# Asah1 (Acid ceramidase), Mesocricetus auratus

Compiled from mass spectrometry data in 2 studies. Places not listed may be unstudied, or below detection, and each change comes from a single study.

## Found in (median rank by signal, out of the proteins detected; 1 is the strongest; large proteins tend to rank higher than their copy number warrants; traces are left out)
- inferior colliculus [#1100 of 5000 (1 study)]
- BHK-21 cells [#2000 of 7000 (1 study)]

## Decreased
- hamster BHK-21 fibroblast cells; 4 °C cold exposure vs 37 °C: 1.7-fold (n=4)